**UEV1D (Ubiquitin-conjugating enzyme E2 variant 1D), Arabidopsis thaliana**

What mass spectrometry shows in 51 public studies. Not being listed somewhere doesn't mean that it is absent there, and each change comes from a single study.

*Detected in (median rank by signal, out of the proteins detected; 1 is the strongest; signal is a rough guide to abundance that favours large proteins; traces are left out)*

* root  no. 940 of 5700 (4 studies, 490 to 2900)
* mature pollen  no. 1100 of 3700 (1 study)
* cultured cells  no. 1100 of 3500 (3 studies, 1000 to 1500)
* rosette  no. 1000 of 3100 (4 studies, 710 to 1200)
* whole plant  no. 1200 of 4600 (4 studies, 1100 to 2200)
* shoot  no. 1400 of 4400 (5 studies, 1100 to 4000)
* leaf  no. 1000 of 2500 (9 studies, middle half 660 to 1300)
* cell suspension culture  no. 1600 of 4800 (1 study)
* seedling  no. 1500 of 3900 (16 studies, middle half 860 to 1800)
* leaf epidermis  no. 1600 of 3700 (1 study)
* leaf epidermis (Arabidopsis thaliana with Fusarium graminearum)  no. 1600 of 3600 (1 study)
* seed  no. 1900 of 4600 (2 studies, 610 to 3200)
* embryo  no. 1200 of 1900 (1 study)
* dry seed  no. 1700 of 2800 (1 study)
* seedling (Arabidopsis thaliana with Actinacidiphila bryophytorum)  no. 1500 of 2400 (1 study)
* seedling (Arabidopsis thaliana with Actinacidiphila cocklensis)  no. 1500 of 2400 (1 study)

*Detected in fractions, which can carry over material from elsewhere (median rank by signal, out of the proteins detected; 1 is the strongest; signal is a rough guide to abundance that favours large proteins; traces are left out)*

* cell suspension culture, soluble fraction  no. 1200 of 6000 (1 study)
* seed, monosomes  no. 1900 of 6300 (1 study)

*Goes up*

* seeds of Arabidopsis thaliana accession Cvi-0; imbibed (48 h) vs after-ripened seeds, monosomal fraction: 2.6× (n=3)

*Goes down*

* leaves of hydroponically grown Arabidopsis thaliana plants carrying dexamethasone-inducible HvCKX2 (DEX:CKX); cold (5 °C, 7 days) in the dark vs 20 °C at standard light, both with dexamethasone: 4×
* seeds of Arabidopsis thaliana accession Col-0; imbibed (48 h) vs freshly harvested seeds, polysomal fraction: 4.7× (n=3)
* whole seedlings of Arabidopsis thaliana Col-0 grown 3 days in the dark; 72 h white light vs 0 h (etiolated): 1.8× (n=3)
* whole seedlings of Arabidopsis thaliana Col-0 grown 3 days in the dark; 96 h white light vs 0 h (etiolated): 1.9× (n=3)

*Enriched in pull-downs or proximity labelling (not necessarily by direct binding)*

* pull-downs from leaves of four-week-old Arabidopsis thaliana plants 24 h after spraying with 0.5 mM salicylic acid; K48-linked tetraubiquitin pull-down vs monoubiquitin: 2.2× (n=3)